**LOC106607262 Synaptic vesicle membrane protein VAT-1 homolog in Salmo salar [A0A1S3S5A7]**

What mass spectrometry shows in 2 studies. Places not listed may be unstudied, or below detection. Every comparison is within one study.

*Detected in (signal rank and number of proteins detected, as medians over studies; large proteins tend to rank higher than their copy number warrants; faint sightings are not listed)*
telencephalon	no. 19 of 9700 (1 study)
pituitary gland	no. 19 of 9400 (1 study)
medulla oblongata	no. 47 of 9100 (1 study)
optic tectum	no. 51 of 9400 (1 study)
cerebellum	no. 69 of 9300 (1 study)
skin mucus	no. 450 of 860 (1 study)